Ppif, Peptidyl-prolyl cis-trans isomerase F, mitochondrial, Rattus norvegicus [P29117]

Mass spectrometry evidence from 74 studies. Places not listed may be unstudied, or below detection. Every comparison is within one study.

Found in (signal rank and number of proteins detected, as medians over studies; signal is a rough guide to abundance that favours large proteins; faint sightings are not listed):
• atrial cardiomyocytes [no. 150 of 4400 (1 study)]
• left ventricle [no. 380 of 5400 (1 study)]
• heart ventricle [no. 330 of 2100 (1 study)]
• right ventricle [no. 410 of 3200 (2 studies, 370 to 450)]
• heart left ventricle [no. 450 of 3300 (4 studies, 310 to 550)]
• cardiomyocytes [no. 480 of 3500 (4 studies, 370 to 1700)]
• submandibular gland [no. 620 of 4700 (1 study)]
• liver microtissues [no. 270 of 880 (1 study)]
• heart [no. 430 of 2100 (13 studies, middle half 330 to 470)]
• left atrium [no. 720 of 5600 (1 study)]
• right atrium [no. 780 of 5700 (1 study)]
• kidney tubules [no. 940 of 5900 (1 study)]
• R28 cells [no. 820 of 4200 (1 study)]
• primitive heart tube [no. 1100 of 7100 (1 study)]
• primary hepatocytes [no. 640 of 2200 (1 study)]
• liver [no. 790 of 3000 (12 studies, middle half 750 to 1100)]
• cerebral cortex [no. 1200 of 3900 (1 study)]
• heart primordium [no. 1700 of 7200 (1 study)]
• kidney [no. 1400 of 5100 (5 studies, 740 to 2100)]
• nucleus accumbens [no. 1400 of 4600 (1 study)]
• medial prefrontal cortex [no. 1400 of 4500 (1 study)]
• RCS cells [no. 1200 of 3400 (1 study)]
• frontal cortex [no. 1800 of 5800 (2 studies, 1500 to 2100)]
• glomerulus [no. 1900 of 6200 (1 study)]
• INS-1 832/13 cells [no. 1400 of 3200 (1 study)]
• lateral septum [no. 1500 of 3800 (1 study)]
• Sertoli cells [no. 1700 of 4400 (1 study)]
• muscle [no. 1000 of 1400 (1 study)]
• spleen [no. 1400 of 2600 (1 study)]
• brain [no. 1700 of 3500 (3 studies, 1700 to 2300)]
• thymus [no. 1800 of 3800 (1 study)]
• hippocampus [no. 2100 of 4800 (7 studies, 1700 to 3200)]
• spinal cord [no. 2300 of 5500 (4 studies, 2000 to 3100)]
• spermatids [no. 2000 of 4200 (1 study)]
• spermatocytes [no. 2100 of 4300 (1 study)]
• cardiomyocyte-neuron co-culture [no. 1700 of 2500 (1 study)]
• INS-1 cells [no. 2400 of 5000 (1 study)]
• neurointermediate lobe of pituitary [no. 3200 of 7400 (2 studies, 2800 to 3600)]
• neocortex [no. 2200 of 3300 (1 study)]
• PC12 cells [no. 2600 of 3900 (1 study)]
• bone marrow mesenchymal stromal cells [no. 4000 of 7300 (1 study)]
• trigeminal ganglion [no. 3300 of 4800 (1 study)]
• INS-1E cells [no. 3800 of 6300 (2 studies, 1300 to 6400)]
• NR8383 cells [no. 4100 of 6000 (1 study)]

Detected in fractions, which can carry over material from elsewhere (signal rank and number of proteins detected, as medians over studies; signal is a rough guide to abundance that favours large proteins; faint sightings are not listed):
• frontal cortex, synaptosomes [no. 1100 of 6700 (1 study)]

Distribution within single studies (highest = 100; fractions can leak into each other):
• left ventricle 100, right ventricle 80, left atrium 35, right atrium 31
• heart 100, liver 53, skeletal muscle 29, kidney 12, down to brain 6
• kidney 100, skeletal muscle 53, testis 23
• angiotumoroids 100, microvascular fragment spheroids 79, tumor cell spheroids 26

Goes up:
• angiotumoroids of primary rat breast tumor cells co-cultured with adipose-derived microvascular fragments in low-attachment culture vs spheroids of primary rat breast tumor cells grown in low-attachment culture | angiotumoroid (tumor cells plus microvascular fragments) vs tumor cell spheroid | 3.7× (n=4)

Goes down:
• neonatal rat ventricular myocytes in culture | Tbx18 transduction vs GFP transduction | 1.5× (n=5)

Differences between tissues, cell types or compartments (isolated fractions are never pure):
• Rattus norvegicus | cardiac fibroblasts vs cardiomyocytes | 3.7× lower (n=3)
• Rattus norvegicus | tubules vs glomeruli, after ex vivo perifusion | 4× higher (n=3)
• heart tissue of rats | left atrium vs left ventricle | 2.8× lower (n=3)
• Rattus norvegicus | liver vs brain | 8× higher (n=8, technical repeats)
• heart tissue of rats | right atrium vs right ventricle | 2.6× lower (n=3)
• Rattus norvegicus | skeletal muscle vs heart | 2.9× lower (n=8, technical repeats)
• Rattus norvegicus | leg muscle vs kidney | 1.7× lower (n=4)
• Rattus norvegicus | testis vs liver, both fresh frozen | 6.2× lower (n=4)
• Rattus norvegicus | testis vs kidney | 4.1× lower (n=4)
• Rattus norvegicus | testis vs liver | 3.8× lower (n=3)